## Saccharomyces cerevisiae PPX1, Polyphosphatase

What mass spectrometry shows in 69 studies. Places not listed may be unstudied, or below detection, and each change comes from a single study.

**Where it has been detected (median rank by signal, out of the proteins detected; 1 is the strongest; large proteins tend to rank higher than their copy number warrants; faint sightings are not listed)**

* cultured cells  no. 1100 of 3300 (65 studies, middle half 860 to 1500)
* meiotic cells  no. 1700 of 2600 (1 study)

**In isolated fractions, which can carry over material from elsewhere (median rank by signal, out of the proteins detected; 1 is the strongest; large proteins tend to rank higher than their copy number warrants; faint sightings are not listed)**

* cultured cells, soluble fraction  no. 580 of 2700 (2 studies, 470 to 680)
* cultured cells, mitochondria  no. 840 of 2800 (1 study)

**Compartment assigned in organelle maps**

* cytosol  yeast cells

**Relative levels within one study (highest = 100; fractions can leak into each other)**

* fractions of cultured cells: cytosol 100, 78,000 g pellet 75, 24,000 g pellet 53, 12,000 g pellet 51, down to 1,000 g pellet 34

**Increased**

* Hsf1 depletion with Msn2/Msn4 deletion vs wild type, at 37 °C for 60 min [Saccharomyces cerevisiae cells]: 8.4-fold (n=3)
* desiccated and rehydrated soluble fraction vs total lysate [clarified lysate of Saccharomyces cerevisiae BY4742 cells from log-phase culture]: 1.6-fold (n=3)

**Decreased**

* 37 °C for 60 min vs 25 °C, wild type [Saccharomyces cerevisiae cells]: 12-fold (n=3)
* ethanol vs glucose as carbon source, wild type [Saccharomyces cerevisiae cells]: 1.7-fold (n=4)
* oleate vs glucose as carbon source [whole cells of Saccharomyces cerevisiae strain BY4741]: 1.7-fold (n=4)
* 37 °C vs 23 °C in wild type [mitochondria isolated from Saccharomyces cerevisiae YPH499 cells]: 1.8-fold (n=4)

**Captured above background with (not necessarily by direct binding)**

* Hsp78-GFP pull-down vs control pull-down [anti-GFP pull-downs from Saccharomyces cerevisiae cells grown in galactose medium]: quantified only in WT Hsp78-GFP (n=4)